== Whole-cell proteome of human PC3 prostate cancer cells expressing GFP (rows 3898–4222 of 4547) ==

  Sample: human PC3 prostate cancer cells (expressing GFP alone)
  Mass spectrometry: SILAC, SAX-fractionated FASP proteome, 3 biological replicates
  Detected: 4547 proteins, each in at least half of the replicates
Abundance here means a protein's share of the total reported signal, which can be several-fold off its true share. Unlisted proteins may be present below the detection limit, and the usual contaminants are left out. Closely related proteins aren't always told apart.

RCOR1 (REST corepressor 1) [Q9UKL0]: 3.6 ppm; FNBP4 (Formin-binding protein 4) [Q8N3X1]: 3.6 ppm, found in 2 of 3; PLEKHG3 (Pleckstrin homology domain-containing family G member 3) [A1L390]: 3.6 ppm; PCBD2 (Pterin-4-alpha-carbinolamine dehydratase 2) [Q9H0N5]: 3.6 ppm; EVI5L (EVI5-like protein) [Q96CN4]: 3.6 ppm; MTX3 (Metaxin-3) [Q5HYI7]: 3.6 ppm; NVL (Nuclear valosin-containing protein-like) [O15381]: 3.6 ppm; TYMP (Thymidine phosphorylase) [P19971]: 3.6 ppm, found in 2 of 3; BLOC1S2 (Biogenesis of lysosome-related organelles complex 1 subunit 2) [Q6QNY1]: 3.6 ppm; FSIP2 (Fibrous sheath-interacting protein 2) [Q5CZC0]: 3.6 ppm, found in 2 of 3; NUBPL (Iron-sulfur cluster transfer protein NUBPL) [Q8TB37]: 3.6 ppm; COQ5 (2-methoxy-6-polyprenyl-1,4-benzoquinol methylase, mitochondrial) [Q5HYK3]: 3.6 ppm; PPP1R21 (Protein phosphatase 1 regulatory subunit 21) [Q6ZMI0]: 3.5 ppm, found in 2 of 3; RMC1 (Regulator of MON1-CCZ1 complex) [Q96DM3]: 3.5 ppm; SAMD4B (Protein Smaug homolog 2) [Q5PRF9]: 3.5 ppm.
RALGAPA1 (Ral GTPase-activating protein subunit alpha-1) [Q6GYQ0]: 3.5 ppm, found in 2 of 3; PIGS (GPI-anchor transamidase component PIGS) [Q96S52]: 3.5 ppm; DHRS1 (Dehydrogenase/reductase SDR family member 1) [Q96LJ7]: 3.5 ppm; ALKBH5 (RNA demethylase ALKBH5) [Q6P6C2]: 3.5 ppm; BNIP2 (BCL2/adenovirus E1B 19 kDa protein-interacting protein 2) [Q12982]: 3.5 ppm; CNOT2 (CCR4-NOT transcription complex subunit 2) [Q9NZN8]: 3.5 ppm, found in 2 of 3; FAM111B (Serine protease FAM111B) [Q6SJ93]: 3.5 ppm; DOCK6 (Dedicator of cytokinesis protein 6) [Q96HP0]: 3.5 ppm; SVIL (Supervillin) [O95425]: 3.5 ppm; SDC4 (Syndecan-4) [P31431]: 3.5 ppm; EEF2K (Eukaryotic elongation factor 2 kinase) [O00418]: 3.5 ppm; FUT11 (GDP-fucose protein O-fucosyltransferase 4) [Q495W5]: 3.5 ppm, found in 2 of 3; RAB43 (Ras-related protein Rab-43) [Q86YS6]: 3.5 ppm; THBS1 (Thrombospondin-1) [P07996]: 3.4 ppm; ARFRP1 (ADP-ribosylation factor-related protein 1) [Q13795]: 3.4 ppm.
GALNT3 (Polypeptide N-acetylgalactosaminyltransferase 3) [Q14435]: 3.4 ppm, found in 2 of 3; STX16 (Syntaxin-16) [O14662]: 3.4 ppm; TERF2 (Telomeric repeat-binding factor 2) [Q15554]: 3.4 ppm; PEX19 (Peroxisomal biogenesis factor 19) [P40855]: 3.4 ppm, found in 2 of 3; LAMB2 (Laminin subunit beta-2) [P55268]: 3.4 ppm; HDHD2 (Haloacid dehalogenase-like hydrolase domain-containing protein 2) [Q9H0R4]: 3.4 ppm; VPS51 (Vacuolar protein sorting-associated protein 51 homolog) [Q9UID3]: 3.4 ppm; HLCS (Biotin--protein ligase) [P50747]: 3.4 ppm; TRAPPC10 (Trafficking protein particle complex subunit 10) [P48553]: 3.4 ppm; CHD2 (Chromodomain-helicase-DNA-binding protein 2) [O14647]: 3.4 ppm; WDR46 (WD repeat-containing protein 46) [O15213]: 3.4 ppm; PPP1R12C (Protein phosphatase 1 regulatory subunit 12C) [Q9BZL4]: 3.4 ppm; CCDC93 (Coiled-coil domain-containing protein 93) [Q567U6]: 3.4 ppm; CYP27A1 (Sterol 26-hydroxylase, mitochondrial) [Q02318]: 3.3 ppm; CTR9 (RNA polymerase-associated protein CTR9 homolog) [Q6PD62]: 3.3 ppm.
GSTZ1 (Maleylacetoacetate isomerase) [O43708]: 3.3 ppm; TRAM2 (Translocating chain-associated membrane protein 2) [Q15035]: 3.3 ppm; SH3PXD2B/SH3PXD2A (SH3 and PX domain-containing protein 2B) [A1X283]: 3.3 ppm; PLA2G4A (Cytosolic phospholipase A2) [P47712]: 3.3 ppm, found in 2 of 3; TRMT1L (tRNA (guanine(27)-N(2))-dimethyltransferase) [Q7Z2T5]: 3.3 ppm; DHX8 (ATP-dependent RNA helicase DHX8) [Q14562]: 3.3 ppm; DDX56 (Probable ATP-dependent RNA helicase DDX56) [Q9NY93]: 3.3 ppm, found in 2 of 3; SEPTIN5 (Septin-5) [Q99719]: 3.3 ppm; SYNJ1 (Synaptojanin-1) [O43426]: 3.3 ppm; NUSAP1 (Nucleolar and spindle-associated protein 1) [Q9BXS6]: 3.3 ppm; EPHB4 (Ephrin type-B receptor 4) [P54760]: 3.3 ppm; TRIP10 (Cdc42-interacting protein 4) [Q15642]: 3.3 ppm, found in 2 of 3; UBXN6 (UBX domain-containing protein 6) [Q9BZV1]: 3.3 ppm, found in 2 of 3; ABR (Active breakpoint cluster region-related protein) [Q12979]: 3.3 ppm; MAP4K3 (Mitogen-activated protein kinase kinase kinase kinase 3) [Q8IVH8]: 3.3 ppm.
HAS3 (Hyaluronan synthase 3) [O00219]: 3.3 ppm; AMACR (Alpha-methylacyl-CoA racemase) [Q9UHK6]: 3.3 ppm; DPY19L1 (Protein C-mannosyl-transferase DPY19L1) [Q2PZI1]: 3.3 ppm; PARD3 (Partitioning defective 3 homolog) [Q8TEW0]: 3.3 ppm; KLHL11 (Kelch-like protein 11) [Q9NVR0]: 3.3 ppm; MAPKAP1 (Target of rapamycin complex 2 subunit MAPKAP1) [Q9BPZ7]: 3.3 ppm, found in 2 of 3; POLR1E (DNA-directed RNA polymerase I subunit RPA49) [Q9GZS1]: 3.2 ppm; TELO2 (Telomere length regulation protein TEL2 homolog) [Q9Y4R8]: 3.2 ppm; PPFIA1 (Liprin-alpha-1) [Q13136]: 3.2 ppm; DSN1 (Kinetochore-associated protein DSN1 homolog) [Q9H410]: 3.2 ppm; SLC30A9 (Proton-coupled zinc antiporter SLC30A9, mitochondrial) [Q6PML9]: 3.2 ppm; DNAAF2 (Protein kintoun) [Q9NVR5]: 3.2 ppm; MED27 (Mediator of RNA polymerase II transcription subunit 27) [Q6P2C8]: 3.2 ppm; RNASEH2B (Ribonuclease H2 subunit B) [Q5TBB1]: 3.2 ppm; NDC1 (Nucleoporin NDC1) [Q9BTX1]: 3.2 ppm.
TGFB2 (Transforming growth factor beta-2 proprotein) [P61812]: 3.2 ppm; TACC2 (Transforming acidic coiled-coil-containing protein 2) [O95359]: 3.2 ppm; TRIOBP (TRIO and F-actin-binding protein) [Q9H2D6]: 3.2 ppm; COQ9 (Ubiquinone biosynthesis protein COQ9, mitochondrial) [O75208]: 3.2 ppm; MUC5B (Mucin-5B) [Q9HC84]: 3.2 ppm, found in 2 of 3; RNF123 (E3 ubiquitin-protein ligase RNF123) [Q5XPI4]: 3.2 ppm; HAUS6 (HAUS augmin-like complex subunit 6) [Q7Z4H7]: 3.2 ppm; NCK2 (Cytoplasmic protein NCK2) [O43639]: 3.2 ppm; TBC1D4 (TBC1 domain family member 4) [O60343]: 3.2 ppm; ZC3H14 (Zinc finger CCCH domain-containing protein 14) [Q6PJT7]: 3.2 ppm; EHMT2 (Histone-lysine N-methyltransferase EHMT2) [Q96KQ7]: 3.2 ppm; PTPN12 (Tyrosine-protein phosphatase non-receptor type 12) [Q05209]: 3.2 ppm; MAGED4 (Melanoma-associated antigen D4) [Q96JG8]: 3.2 ppm; STRN (Striatin) [O43815]: 3.2 ppm; TSC22D4 (TSC22 domain family protein 4) [Q9Y3Q8]: 3.1 ppm.
GGPS1 (Geranylgeranyl pyrophosphate synthase) [O95749]: 3.1 ppm; MAN1A2 (Mannosyl-oligosaccharide 1,2-alpha-mannosidase IB) [O60476]: 3.1 ppm; GINS2 (DNA replication complex GINS protein PSF2) [Q9Y248]: 3.1 ppm; MRPL58 (Large ribosomal subunit protein mL62) [Q14197]: 3.1 ppm, found in 2 of 3; MROH1 (Maestro heat-like repeat-containing protein family member 1) [Q8NDA8]: 3.1 ppm, found in 2 of 3; AURKA (Aurora kinase A) [O14965]: 3.1 ppm; RNF214 (RING finger protein 214) [Q8ND24]: 3.1 ppm; TUBGCP5 (Gamma-tubulin complex component 5) [Q96RT8]: 3.1 ppm; TPRKB (EKC/KEOPS complex subunit TPRKB) [Q9Y3C4]: 3.1 ppm; TONSL (Tonsoku-like protein) [Q96HA7]: 3.1 ppm; SMURF2 (E3 ubiquitin-protein ligase SMURF2) [Q9HAU4]: 3.1 ppm; RPRD1A (Regulation of nuclear pre-mRNA domain-containing protein 1A) [Q96P16]: 3.1 ppm; ITGB5 (Integrin beta-5) [P18084]: 3.1 ppm, found in 2 of 3; GPN1 (GPN-loop GTPase 1) [Q9HCN4]: 3.1 ppm, found in 2 of 3; KIRREL1 (Kin of IRRE-like protein 1) [Q96J84]: 3 ppm.
AP1S3 (AP-1 complex subunit sigma-3) [Q96PC3]: 3 ppm; ABHD5 (1-acylglycerol-3-phosphate O-acyltransferase ABHD5) [Q8WTS1]: 3 ppm; SLTM (SAFB-like transcription modulator) [Q9NWH9]: 3 ppm; TSEN54 (tRNA-splicing endonuclease subunit Sen54) [Q7Z6J9]: 3 ppm; ABCD1 (ATP-binding cassette sub-family D member 1) [P33897]: 3 ppm, found in 2 of 3; ARMC10 (Armadillo repeat-containing protein 10) [Q8N2F6]: 3 ppm; VPS8 (Vacuolar protein sorting-associated protein 8 homolog) [Q8N3P4]: 3 ppm; MAP4K2 (Mitogen-activated protein kinase kinase kinase kinase 2) [Q12851]: 3 ppm; ARL2BP (ADP-ribosylation factor-like protein 2-binding protein) [Q9Y2Y0]: 3 ppm; APPBP2 (Amyloid protein-binding protein 2) [Q92624]: 3 ppm; RAF1 (RAF proto-oncogene serine/threonine-protein kinase) [P04049]: 3 ppm; CASP7 (Caspase-7) [P55210]: 3 ppm; DIDO1 (Death-inducer obliterator 1) [Q9BTC0]: 3 ppm; KATNB1 (Katanin p80 WD40 repeat-containing subunit B1) [Q9BVA0]: 3 ppm, found in 2 of 3; FSD1 (Fibronectin type III and SPRY domain-containing protein 1) [Q9BTV5]: 3 ppm.
CTH (Cystathionine gamma-lyase) [P32929]: 3 ppm; LETMD1 (LETM1 domain-containing protein 1) [Q6P1Q0]: 3 ppm; IFIT2 (Interferon-induced protein with tetratricopeptide repeats 2) [P09913]: 2.9 ppm; SUCO (SUN domain-containing ossification factor) [Q9UBS9]: 2.9 ppm, found in 2 of 3; ZZEF1 (Zinc finger ZZ-type and EF-hand domain-containing protein 1) [O43149]: 2.9 ppm; SLC20A1 (Sodium-dependent phosphate transporter 1) [Q8WUM9]: 2.9 ppm, found in 2 of 3; INTS2 (Integrator complex subunit 2) [Q9H0H0]: 2.9 ppm, found in 2 of 3; FBXW11 (F-box/WD repeat-containing protein 11) [Q9UKB1]: 2.9 ppm; CIAO2A (Cytosolic iron-sulfur assembly component 2A) [Q9H5X1]: 2.9 ppm; DPF3 (Zinc finger protein DPF3) [Q92784]: 2.9 ppm, found in 2 of 3; POLR3C (DNA-directed RNA polymerase III subunit RPC3) [Q9BUI4]: 2.9 ppm; SACS (Sacsin) [Q9NZJ4]: 2.9 ppm; ATP11A/ATP11B (Phospholipid-transporting ATPase IH) [P98196]: 2.9 ppm; TFPI (Tissue factor pathway inhibitor) [P10646]: 2.9 ppm; BUD13 (BUD13 homolog) [Q9BRD0]: 2.9 ppm.
CHD1L (Chromodomain-helicase-DNA-binding protein 1-like) [Q86WJ1]: 2.9 ppm; KRAS (GTPase KRas) [P01116]: 2.9 ppm; TLN2 (Talin-2) [Q9Y4G6]: 2.9 ppm; GNB4 (Guanine nucleotide-binding protein subunit beta-4) [Q9HAV0]: 2.9 ppm; LIG1 (DNA ligase 1) [P18858]: 2.9 ppm; TRAPPC8 (Trafficking protein particle complex subunit 8) [Q9Y2L5]: 2.9 ppm; THAP12 (52 kDa repressor of the inhibitor of the protein kinase) [O43422]: 2.8 ppm; LRRC8C (Volume-regulated anion channel subunit LRRC8C) [Q8TDW0]: 2.8 ppm; CDKN2C (Cyclin-dependent kinase 4 inhibitor C) [P42773]: 2.8 ppm; ANKRD17 (Ankyrin repeat domain-containing protein 17) [O75179]: 2.8 ppm; AKT1S1 (Proline-rich AKT1 substrate 1) [Q96B36]: 2.8 ppm; POMP (Proteasome maturation protein) [Q9Y244]: 2.8 ppm, found in 2 of 3; MICAL3 ([F-actin]-monooxygenase MICAL3) [Q7RTP6]: 2.8 ppm; ZYG11B (Protein zyg-11 homolog B) [Q9C0D3]: 2.8 ppm; MAK16 (Protein MAK16 homolog) [Q9BXY0]: 2.8 ppm.
FBXO7 (F-box only protein 7) [Q9Y3I1]: 2.8 ppm; TMEM192 (Transmembrane protein 192) [Q8IY95]: 2.8 ppm; CIT (Citron Rho-interacting kinase) [O14578]: 2.8 ppm; F11R (Junctional adhesion molecule A) [Q9Y624]: 2.8 ppm; ELP2 (Elongator complex protein 2) [Q6IA86]: 2.8 ppm; UBAC2 (Ubiquitin-associated domain-containing protein 2) [Q8NBM4]: 2.8 ppm; USP11 (Ubiquitin carboxyl-terminal hydrolase 11) [P51784]: 2.8 ppm; MAEA (E3 ubiquitin-protein transferase MAEA) [Q7L5Y9]: 2.8 ppm; NTMT1 (N-terminal Xaa-Pro-Lys N-methyltransferase 1) [Q9BV86]: 2.7 ppm, found in 2 of 3; AFF1 (AF4/FMR2 family member 1) [P51825]: 2.7 ppm, found in 2 of 3; RBM10 (RNA-binding protein 10) [P98175]: 2.7 ppm, found in 2 of 3; HSF1 (Heat shock factor protein 1) [Q00613]: 2.7 ppm, found in 2 of 3; SPC25 (Kinetochore protein Spc25) [Q9HBM1]: 2.7 ppm, found in 2 of 3; NIT1 (Deaminated glutathione amidase) [Q86X76]: 2.7 ppm, found in 2 of 3; JUNB (Transcription factor JunB) [P17275]: 2.7 ppm.
SETDB1 (Histone-lysine N-methyltransferase SETDB1) [Q15047]: 2.7 ppm; LIN9 (Protein lin-9 homolog) [Q5TKA1]: 2.7 ppm; URB2 (Unhealthy ribosome biogenesis protein 2 homolog) [Q14146]: 2.7 ppm; HELZ2 (3'-5' exoribonuclease HELZ2) [Q9BYK8]: 2.7 ppm; DHX32 (Putative pre-mRNA-splicing factor ATP-dependent RNA helicase DHX32) [Q7L7V1]: 2.7 ppm; SLC29A1 (Equilibrative nucleoside transporter 1) [Q99808]: 2.7 ppm, found in 2 of 3; TSC22D1 (TSC22 domain family protein 1) [Q15714]: 2.7 ppm, found in 2 of 3; NOL8 (Nucleolar protein 8) [Q76FK4]: 2.7 ppm; TRIM16/TRIM16L (Tripartite motif-containing protein 16) [O95361]: 2.7 ppm; DNAJC17 (DnaJ homolog subfamily C member 17) [Q9NVM6]: 2.7 ppm, found in 2 of 3; RNF31 (E3 ubiquitin-protein ligase RNF31) [Q96EP0]: 2.7 ppm, found in 2 of 3; SPEN (Msx2-interacting protein) [Q96T58]: 2.7 ppm; DICER1 (Endoribonuclease Dicer) [Q9UPY3]: 2.7 ppm; IFT172 (Intraflagellar transport protein 172 homolog) [Q9UG01]: 2.6 ppm; B3GALT6 (Beta-1,3-galactosyltransferase 6) [Q96L58]: 2.6 ppm.
DBR1 (Lariat debranching enzyme) [Q9UK59]: 2.6 ppm; TTC13 (Tetratricopeptide repeat protein 13) [Q8NBP0]: 2.6 ppm; PHAF1 (Phagosome assembly factor 1) [Q9BSU1]: 2.6 ppm; MRPL16 (Large ribosomal subunit protein uL16m) [Q9NX20]: 2.6 ppm; DOCK1 (Dedicator of cytokinesis protein 1) [Q14185]: 2.6 ppm; NF1 (Neurofibromin) [P21359]: 2.6 ppm; CNTNAP1 (Contactin-associated protein 1) [P78357]: 2.6 ppm; USP25 (Ubiquitin carboxyl-terminal hydrolase 25) [Q9UHP3]: 2.6 ppm; CNOT8 (CCR4-NOT transcription complex subunit 8) [Q9UFF9]: 2.6 ppm, found in 2 of 3; TANC1 (Protein TANC1) [Q9C0D5]: 2.6 ppm; SPECC1 (Cytospin-B) [Q5M775]: 2.6 ppm; FUCA2 (Plasma alpha-L-fucosidase) [Q9BTY2]: 2.6 ppm, found in 2 of 3; GATC (Glutamyl-tRNA(Gln) amidotransferase subunit C, mitochondrial) [O43716]: 2.6 ppm; PIKFYVE (1-phosphatidylinositol 3-phosphate 5-kinase) [Q9Y2I7]: 2.6 ppm; SYVN1 (E3 ubiquitin-protein ligase synoviolin) [Q86TM6]: 2.6 ppm.
B3GLCT (Beta-1,3-glucosyltransferase) [Q6Y288]: 2.6 ppm; KLHDC4 (Kelch domain-containing protein 4) [Q8TBB5]: 2.5 ppm; TOM1 (Target of Myb1 membrane trafficking protein) [O60784]: 2.5 ppm, found in 2 of 3; CTHRC1 (Collagen triple helix repeat-containing protein 1) [Q96CG8]: 2.5 ppm, found in 2 of 3; TGFB1I1 (Transforming growth factor beta-1-induced transcript 1 protein) [O43294]: 2.5 ppm; AVEN (Cell death regulator Aven) [Q9NQS1]: 2.5 ppm; TEFM (Transcription elongation factor, mitochondrial) [Q96QE5]: 2.5 ppm; JMJD1C (Probable JmjC domain-containing histone demethylation protein 2C) [Q15652]: 2.5 ppm; CMIP (C-Maf-inducing protein) [Q8IY22]: 2.5 ppm; PEX5 (Peroxisomal targeting signal 1 receptor) [P50542]: 2.5 ppm, found in 2 of 3; PAM (Peptidyl-glycine alpha-amidating monooxygenase) [P19021]: 2.5 ppm; LLGL1 (Lethal(2) giant larvae protein homolog 1) [Q15334]: 2.5 ppm, found in 2 of 3; PRXL2B (Prostamide/prostaglandin F synthase) [Q8TBF2]: 2.5 ppm; TENM4 (Teneurin-4) [Q6N022]: 2.5 ppm; SS18 (Protein SSXT) [Q15532]: 2.5 ppm.
ADD3 (Gamma-adducin) [Q9UEY8]: 2.5 ppm, found in 2 of 3; GDAP2 (Ganglioside-induced differentiation-associated protein 2) [Q9NXN4]: 2.5 ppm; OSBPL11 (Oxysterol-binding protein-related protein 11) [Q9BXB4]: 2.5 ppm; MICU2 (Calcium uptake protein 2, mitochondrial) [Q8IYU8]: 2.5 ppm; EHBP1 (EH domain-binding protein 1) [Q8NDI1]: 2.5 ppm; POLR1F (DNA-directed RNA polymerase I subunit RPA43) [Q3B726]: 2.5 ppm; LSM1 (U6 snRNA-associated Sm-like protein LSm1) [O15116]: 2.5 ppm; NUF2 (Kinetochore protein Nuf2) [Q9BZD4]: 2.5 ppm; NUDT9 (ADP-ribose pyrophosphatase, mitochondrial) [Q9BW91]: 2.4 ppm, found in 2 of 3; PLEKHO2 (Pleckstrin homology domain-containing family O member 2) [Q8TD55]: 2.4 ppm; PHC2/PHC3 (Polyhomeotic-like protein 2) [Q8IXK0]: 2.4 ppm, found in 2 of 3; MTHFS (5-formyltetrahydrofolate cyclo-ligase) [P49914]: 2.4 ppm, found in 2 of 3; COMMD7 (COMM domain-containing protein 7) [Q86VX2]: 2.4 ppm, found in 2 of 3; MTR (Methionine synthase) [Q99707]: 2.4 ppm, found in 2 of 3; PRKCZ (Protein kinase C zeta type) [Q05513]: 2.4 ppm, found in 2 of 3.
ZNF217 (Zinc finger protein 217) [O75362]: 2.4 ppm; VCPKMT (Protein N-lysine methyltransferase METTL21D) [Q9H867]: 2.4 ppm, found in 2 of 3; ANKRD50 (Ankyrin repeat domain-containing protein 50) [Q9ULJ7]: 2.4 ppm; ASAP2 (Arf-GAP with SH3 domain, ANK repeat and PH domain-containing protein 2) [O43150]: 2.4 ppm, found in 2 of 3; LRRC8D (Volume-regulated anion channel subunit LRRC8D) [Q7L1W4]: 2.4 ppm; TDP2 (Tyrosyl-DNA phosphodiesterase 2) [O95551]: 2.4 ppm; SPIRE1 (Protein spire homolog 1) [Q08AE8]: 2.4 ppm; GLRX5 (Glutaredoxin-related protein 5, mitochondrial) [Q86SX6]: 2.4 ppm; GOLGA2 (Golgin subfamily A member 2) [Q08379]: 2.4 ppm, found in 2 of 3; KNL1 (Outer kinetochore KNL1 complex subunit KNL1) [Q8NG31]: 2.4 ppm, found in 2 of 3; ATG4A (Cysteine protease ATG4A) [Q8WYN0]: 2.4 ppm; DLG3 (Disks large homolog 3) [Q92796]: 2.4 ppm; MALSU1 (Mitochondrial assembly of ribosomal large subunit protein 1) [Q96EH3]: 2.4 ppm; CHEK2 (Serine/threonine-protein kinase Chk2) [O96017]: 2.4 ppm; AFG2B (ATPase family gene 2 protein homolog B) [Q9BVQ7]: 2.4 ppm.
TRAPPC13 (Trafficking protein particle complex subunit 13) [A5PLN9]: 2.4 ppm; UAP1L1 (UDP-N-acetylhexosamine pyrophosphorylase-like protein 1) [Q3KQV9]: 2.3 ppm; BAG1 (BAG family molecular chaperone regulator 1) [Q99933]: 2.3 ppm; TSC2 (Tuberin) [P49815]: 2.3 ppm; COX15 (Heme A synthase COX15) [Q7KZN9]: 2.3 ppm, found in 2 of 3; WAPL (Wings apart-like protein homolog) [Q7Z5K2]: 2.3 ppm; EIF4EBP2 (Eukaryotic translation initiation factor 4E-binding protein 2) [Q13542]: 2.3 ppm; EDIL3 (EGF-like repeat and discoidin I-like domain-containing protein 3) [O43854]: 2.3 ppm, found in 2 of 3; BOD1/BOD1L2 (Biorientation of chromosomes in cell division protein 1) [Q96IK1]: 2.3 ppm, found in 2 of 3; ZHX3/ZHX2 (Zinc fingers and homeoboxes protein 3) [Q9H4I2]: 2.3 ppm; SLC6A6/SLC6A8/SLC6A3/… (Sodium- and chloride-dependent taurine transporter) [P31641]: 2.3 ppm, found in 2 of 3; FBXO6 (F-box only protein 6) [Q9NRD1]: 2.3 ppm; DCTN6 (Dynactin subunit 6) [O00399]: 2.3 ppm, found in 2 of 3; SERPINE2 (Glia-derived nexin) [P07093]: 2.3 ppm, found in 2 of 3; SLC12A9 (Solute carrier family 12 member 9) [Q9BXP2]: 2.3 ppm, found in 2 of 3.
FZD6 (Frizzled-6) [O60353]: 2.3 ppm; EHBP1L1 (EH domain-binding protein 1-like protein 1) [Q8N3D4]: 2.3 ppm; GFM2 (Ribosome-releasing factor 2, mitochondrial) [Q969S9]: 2.3 ppm; TTI1 (TELO2-interacting protein 1 homolog) [O43156]: 2.3 ppm, found in 2 of 3; THUMPD3 (tRNA (guanine(6)-N(2))-methyltransferase THUMP3) [Q9BV44]: 2.2 ppm; MPV17L2 (Mpv17-like protein 2) [Q567V2]: 2.2 ppm; XYLB (Xylulose kinase) [O75191]: 2.2 ppm; SMARCAL1 (SWI/SNF-related matrix-associated actin-dependent regulator of chromatin subfamily A-like protein 1) [Q9NZC9]: 2.2 ppm; KCTD3/SHKBP1 (BTB/POZ domain-containing protein KCTD3) [Q9Y597]: 2.2 ppm; NLRX1 (NLR family member X1) [Q86UT6]: 2.2 ppm, found in 2 of 3; NFIC (Nuclear factor 1 C-type) [P08651]: 2.2 ppm, found in 2 of 3; MARK3/MARK1 (MAP/microtubule affinity-regulating kinase 3) [P27448]: 2.2 ppm; GPAT3 (Glycerol-3-phosphate acyltransferase 3) [Q53EU6]: 2.2 ppm; PLCD3 (1-phosphatidylinositol 4,5-bisphosphate phosphodiesterase delta-3) [Q8N3E9]: 2.2 ppm; IPO13 (Importin-13) [O94829]: 2.2 ppm, found in 2 of 3.
BCR (Breakpoint cluster region protein) [P11274]: 2.2 ppm; FANCD2 (Fanconi anemia group D2 protein) [Q9BXW9]: 2.2 ppm, found in 2 of 3; PNPLA4 (Patatin-like phospholipase domain-containing protein 4) [P41247]: 2.2 ppm, found in 2 of 3; RUSC1 (AP-4 complex accessory subunit RUSC1) [Q9BVN2]: 2.2 ppm, found in 2 of 3; CDS2 (Phosphatidate cytidylyltransferase 2) [O95674]: 2.2 ppm, found in 2 of 3; PDZD8 (PDZ domain-containing protein 8) [Q8NEN9]: 2.2 ppm; KDM2A (Lysine-specific demethylase 2A) [Q9Y2K7]: 2.2 ppm, found in 2 of 3; SLC27A1 (Long-chain fatty acid transport protein 1) [Q6PCB7]: 2.2 ppm; HNRNPD (Heterogeneous nuclear ribonucleoprotein D0) [Q14103]: 2.2 ppm; PEX6 (Peroxisomal ATPase PEX6) [Q13608]: 2.1 ppm; PDXP (Chronophin) [Q96GD0]: 2.1 ppm, found in 2 of 3; PRUNE1 (Exopolyphosphatase PRUNE1) [Q86TP1]: 2.1 ppm, found in 2 of 3; AMZ2 (Archaemetzincin-2) [Q86W34]: 2.1 ppm; ABRAXAS1 (BRCA1-A complex subunit Abraxas 1) [Q6UWZ7]: 2.1 ppm; ACTR1B (Beta-centractin) [P42025]: 2.1 ppm.
SETD1A (Histone-lysine N-methyltransferase SETD1A) [O15047]: 2.1 ppm; WDR62 (WD repeat-containing protein 62) [O43379]: 2.1 ppm; MED14 (Mediator of RNA polymerase II transcription subunit 14) [O60244]: 2.1 ppm; MEF2A/MEF2D/MEF2C (Myocyte-specific enhancer factor 2A) [Q02078]: 2.1 ppm; GALNT7 (N-acetylgalactosaminyltransferase 7) [Q86SF2]: 2.1 ppm, found in 2 of 3; MPC2 (Mitochondrial pyruvate carrier 2) [O95563]: 2.1 ppm; HELLS (Lymphoid-specific helicase) [Q9NRZ9]: 2 ppm, found in 2 of 3; STARD10 (START domain-containing protein 10) [Q9Y365]: 2 ppm, found in 2 of 3; TRIM24 (Transcription intermediary factor 1-alpha) [O15164]: 2 ppm; CDC123 (Translation initiation factor eIF2 assembly protein) [O75794]: 2 ppm; COL12A1 (Collagen alpha-1(XII) chain) [Q99715]: 2 ppm; GLT8D1 (Glycosyltransferase 8 domain-containing protein 1) [Q68CQ7]: 2 ppm; INPP4B (Inositol polyphosphate 4-phosphatase type II) [O15327]: 2 ppm, found in 2 of 3; RAD54L2 (Helicase ARIP4) [Q9Y4B4]: 2 ppm, found in 2 of 3; KIF16B (Kinesin-like protein KIF16B) [Q96L93]: 2 ppm.
NFKBIA (NF-kappa-B inhibitor alpha) [P25963]: 2 ppm; PTPN6 (Tyrosine-protein phosphatase non-receptor type 6) [P29350]: 2 ppm; MTMR1 (Phosphatidylinositol-3-phosphate phosphatase MTMR1) [Q13613]: 2 ppm; TMEM135 (Transmembrane protein 135) [Q86UB9]: 2 ppm, found in 2 of 3; COMMD10 (COMM domain-containing protein 10) [Q9Y6G5]: 2 ppm; ZSWIM8 (Zinc finger SWIM domain-containing protein 8) [A7E2V4]: 2 ppm; FNDC3A (Fibronectin type-III domain-containing protein 3A) [Q9Y2H6]: 2 ppm; INTS14 (Integrator complex subunit 14) [Q96SY0]: 2 ppm; H1-3 (Histone H1.3) [P16402]: 2 ppm; UBR2 (E3 ubiquitin-protein ligase UBR2) [Q8IWV8]: 2 ppm; SLC1A4 (Neutral amino acid transporter A) [P43007]: 2 ppm; HDGFL3 (Hepatoma-derived growth factor-related protein 3) [Q9Y3E1]: 2 ppm, found in 2 of 3; PANK2/PANK3 (Pantothenate kinase 2, mitochondrial) [Q9BZ23]: 2 ppm, found in 2 of 3; QRSL1 (Glutamyl-tRNA(Gln) amidotransferase subunit A, mitochondrial) [Q9H0R6]: 2 ppm, found in 2 of 3; FTL (Ferritin light chain) [P02792]: 2 ppm, found in 2 of 3.
ZNF330 (Zinc finger protein 330) [Q9Y3S2]: 2 ppm; DPP8 (Dipeptidyl peptidase 8) [Q6V1X1]: 2 ppm; ASCC2 (Activating signal cointegrator 1 complex subunit 2) [Q9H1I8]: 2 ppm, found in 2 of 3; TTC7B (Tetratricopeptide repeat protein 7B) [Q86TV6]: 1.9 ppm; PTCD1 (Pentatricopeptide repeat-containing protein 1, mitochondrial) [O75127]: 1.9 ppm; OVCA2 (Esterase OVCA2) [Q8WZ82]: 1.9 ppm; H6PD (GDH/6PGL endoplasmic bifunctional protein) [O95479]: 1.9 ppm; BLTP3A (Bridge-like lipid transfer protein family member 3A) [Q6BDS2]: 1.9 ppm; MID1IP1 (Mid1-interacting protein 1) [Q9NPA3]: 1.9 ppm, found in 2 of 3; SIPA1 (Signal-induced proliferation-associated protein 1) [Q96FS4]: 1.9 ppm.